Mrgbp – MRG/MORF4L-binding protein, Mus musculus

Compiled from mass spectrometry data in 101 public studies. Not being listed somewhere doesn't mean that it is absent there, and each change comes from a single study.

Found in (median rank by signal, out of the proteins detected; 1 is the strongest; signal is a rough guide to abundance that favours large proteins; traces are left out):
neural progenitor cells [#1100 of 6300 (1 study)]
blood myeloid cells [#1300 of 6000 (1 study)]
fetal liver HSPCs [#1500 of 3800 (1 study)]
round spermatids [#2000 of 6100 (2 studies, 1800 to 2100)]
embryonic stem cells [#2600 of 6800 (7 studies, 1800 to 4700)]
muscle stem cells [#2800 of 6900 (1 study)]
spinal cord macrophages [#3200 of 8400 (1 study)]
retina [#2600 of 4500 (3 studies, 2300 to 2600)]
spleen [#3600 of 8200 (4 studies, 1600 to 5400)]
CD4+ T cells [#3300 of 7100 (5 studies, 2900 to 4600)]
testis [#3600 of 8400 (3 studies, 2100 to 4800)]
mIMCD3 cells [#2900 of 5400 (1 study)]
Neuro-2a cells [#3400 of 7200 (2 studies, 2600 to 4200)]
NIH-3T3 cells [#3200 of 6200 (2 studies, 3000 to 3400)]
astrocytes [#3500 of 6800 (2 studies, 3200 to 3900)]
microglia [#3500 of 6600 (6 studies, 3200 to 5600)]
CD8+ T cells [#3600 of 6900 (7 studies, 2500 to 4100)]
activated B cells [#3900 of 7800 (2 studies, 3600 to 4100)]
J774A.1 cells [#3400 of 5900 (1 study)]
Hoxb8 progenitor cells [#3100 of 4800 (1 study)]
C2C12 cells [#3800 of 7200 (1 study)]
mast cells [#3600 of 6600 (1 study)]
femur [#3500 of 6200 (1 study)]
pluripotent stem cells [#3800 of 7000 (1 study)]
pancreatic cancer organoids [#3200 of 5100 (1 study)]
blood progenitor cells [#4200 of 8300 (1 study)]
forearm bone [#3700 of 6400 (1 study)]
immortalized bone marrow-derived macrophages [#3700 of 6300 (1 study)]
RAW264.7 cells [#3700 of 6200 (1 study)]
pelvis [#3700 of 6100 (1 study)]
spermatocytes [#4000 of 7000 (1 study)]
AML cells [#3700 of 5600 (1 study)]
neocortex [#3600 of 5100 (1 study)]
somites [#4400 of 7500 (1 study)]
BMA3.1A7 cells [#3800 of 5500 (1 study)]
MutuDC cells [#4100 of 6400 (1 study)]
spermatogonia [#4400 of 7300 (1 study)]
anterior presomitic mesoderm [#4500 of 7500 (1 study)]
T cells [#4300 of 6800 (2 studies, 4200 to 4400)]
γδT17 cells [#4100 of 6100 (1 study)]
Th2 cells [#4400 of 7100 (1 study)]
peritoneal macrophages [#4400 of 6800 (1 study)]
lung [#4800 of 8200 (4 studies, 1700 to 6300)]
embryonic fibroblasts [#4900 of 8000 (4 studies, 4000 to 5400)]
ovary [#4900 of 7900 (1 study)]
intestine [#4800 of 7800 (2 studies, 4400 to 5300)]
posterior presomitic mesoderm [#4700 of 7400 (1 study)]
lymph node T cells [#4600 of 7000 (1 study)]
pancreatic cancer cells [#4700 of 7100 (1 study)]
brain endothelial cells [#4800 of 7200 (1 study)]
BV-2 cells [#5100 of 8100 (1 study)]
colon epithelial cells [#4800 of 6800 (1 study)]
pancreatic islets [#5500 of 8500 (2 studies, 5400 to 5600)]
IMG microglial cells [#5500 of 8100 (1 study)]
hepatoma cells [#5900 of 8600 (1 study)]

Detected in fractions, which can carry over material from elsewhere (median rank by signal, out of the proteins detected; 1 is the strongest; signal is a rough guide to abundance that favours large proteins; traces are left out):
pachytene/diplotene/diakinesis spermatocytes, chromatin [#230 of 2000 (1 study)]
embryonic stem cells, nucleus [#830 of 6700 (1 study)]
C2C12 cells, nucleus [#1300 of 5800 (1 study)]
pluripotent stem cells, chromatin [#1400 of 5600 (1 study)]

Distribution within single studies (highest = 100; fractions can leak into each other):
microglia 100, BV-2 cells 31, cultured microglia 11
fractions of neural stem cells: nucleus 100, whole 19, cytosol 14

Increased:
activated vs naive, in primary B cells from mouse lymph nodes: 1.7-fold (n=3)
CHIR99021 only (PD0325901 withdrawn) for 1 day vs 2iL, in mouse E14Tg2a embryonic stem cells: 1.8-fold (n=3)
ethanol vs untreated, in Bbs4 knockout cells, in mouse kidney medullary (KM) cells: quantified only in Bbs4 KO EtOH (n=3)
osmotic stress (sucrose 450 mosm/L, 24 h) vs control medium, both mock transfected, in mouse embryonic fibroblast (MEF) cells: 1.6-fold (n=5)
heat stress vs control, in mouse RAW264.7 macrophage cells: 1.9-fold (n=3)
zygotene vs leptotene spermatocytes, in sorted male germ cells from mouse testis: 1.5-fold (n=3)
early pachytene vs zygotene spermatocytes, in sorted male germ cells from mouse testis: 2.1-fold (n=3)

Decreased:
Compound 27 Elovl1 inhibitor (5 days) vs vehicle, in cytoplasmic fraction of bone marrow cells from INR leukemic mice co-cultured with bone marrow endothelial cells: 1.6-fold (n=3)
4 weeks vs 1 week of age, in brain of C57BL/6J mice: 1.7-fold (n=9)
CHIR99021 only (PD0325901 withdrawn) for 3 days vs 2iL, in mouse E14Tg2a embryonic stem cells: quantified only in 2iL control (n=3)
120 h vs 0 h, in mouse embryonic stem cell-derived gastruloids: 1.6-fold (n=3)
postnatal day 15 vs day 10, in oocytes isolated from mouse ovaries: 9.9-fold (n=6)
24 h 2D culture of primary hepatocytes vs whole liver, in primary hepatocytes isolated from liver of adult male C57BL/6NTac mice and 2D-cultured vs liver of adult male C57BL/6NTac mice: 2.1-fold (n=8)

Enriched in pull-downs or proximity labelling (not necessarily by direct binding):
flow-sorted mitotic chromosomes vs mitotic lysate pellet, in mitotic lysate pellet of metaphase-arrested mouse E14Tg2a embryonic stem cells: 4.4-fold (n=3)

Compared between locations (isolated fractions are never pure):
cerebellum vs frontal cortex, in Mus musculus: 2.4-fold higher (n=8)
nucleus vs whole cell input, in mouse neural stem cells: 5.2-fold higher (n=4)
nucleus vs cytosol, in mouse neural stem cells: 6.9-fold higher (n=4)

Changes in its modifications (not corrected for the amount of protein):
S191 phosphorylation (Q9DAT2): insulin stimulation vs no insulin, both untreated, in 3T3-L1 adipocytes differentiated in culture from fibroblasts: 5.3-fold lower (n=4)
S191 phosphorylation (Q9DAT2): insulin (100 nM, 10 min) vs no insulin, in control cells, in mouse 3T3-L1 adipocytes differentiated in culture: 3.7-fold lower (n=6)
S191 phosphorylation (Q9DAT2): insulin (100 nM, 10 min) vs no insulin, in dexamethasone-treated cells, in mouse 3T3-L1 adipocytes differentiated in culture: 2.7-fold lower (n=4)
S191 phosphorylation (Q9DAT2): insulin (100 nM, 10 min) vs no insulin, in TNF-treated cells, in mouse 3T3-L1 adipocytes differentiated in culture: 3-fold lower (n=4)
S191 phosphorylation (Q9DAT2): insulin (100 nM, 10 min) vs no insulin, in MPQ-treated cells, in mouse 3T3-L1 adipocytes differentiated in culture: 3.4-fold lower (n=4); this study has 2 more such comparisons
S191 phosphorylation (Q9DAT2): JAK2 V617F vs wild-type JAK2, both untreated, in mouse Ba/F3 pro-B cells expressing JAK2: 2.1-fold lower (n=4)
S191 phosphorylation (Q9DAT2): EPO vs untreated, wild-type JAK2, in mouse Ba/F3 pro-B cells expressing JAK2: 2.5-fold lower (n=4)
S191 phosphorylation (Q9DAT2): ruxolitinib and EPO vs EPO alone, wild-type JAK2, in mouse Ba/F3 pro-B cells expressing JAK2: 2-fold higher (n=4)
S191 phosphorylation (Q9DAT2): quizartinib (24 h) vs untreated, in mouse Ba/F3 cells expressing FLT3-ITD with the insertion in the juxtamembrane domain: 1.8-fold higher (n=4)
S191 phosphorylation (Q9DAT2): HBSS starvation (1 h) vs fed DMEM, in ULK1-re-expressing cells, in ULK1/ULK2 double knockout mouse embryonic fibroblasts: 2.3-fold higher (n=5)
S191 phosphorylation (Q9NV56): 1-NM-PP1 vs DMSO pretreatment, both with 4OHT induction, in Erk1-knockout, Erk2-null mouse embryonic stem cells expressing analogue-sensitive Erk2 Q103A and inducible cRAF-ErT2: 1.8-fold higher (n=3)
S191 phosphorylation (Q9DAT2): 32 °C vs 37 °C, both in 350 mOsm/l medium, in quiescent primary lung fibroblasts from mice, grown to confluence in culture: 1.4-fold higher (n=2)
S195 phosphorylation (Q9DAT2): LY2090314 (100 nM, 20 min) vs DMSO, in mouse 3T3-L1 adipocytes differentiated in culture: 2.6-fold higher (n=4)
S195 phosphorylation (Q9DAT2): insulin (100 nM, 10 min) vs no insulin, in MPQ-treated cells, in mouse 3T3-L1 adipocytes differentiated in culture: 1.6-fold higher (n=4)
S195 phosphorylation (Q9DAT2): chronic insulin vs untreated, both insulin-stimulated, in mouse 3T3-L1 adipocytes differentiated in culture: 1.7-fold higher (n=4)
S195 phosphorylation (Q9DAT2): 450 mOsm/l medium vs 350 mOsm/l control, both at 37 °C, in quiescent primary lung fibroblasts from mice, grown to confluence in culture: 1.4-fold lower (n=2)
S195 phosphorylation (Q9DAT2): day 3 vs day 1 after plating, Erk1 R84H, in mouse NIH3T3 cell clones stably expressing human Erk1: 8.8-fold lower (n=3)
S195 phosphorylation (Q9DAT2): BVD-523 vs no inhibitor, Erk1 R84S, day 3, in mouse NIH3T3 cell clones stably expressing human Erk1: 4.1-fold lower (n=3)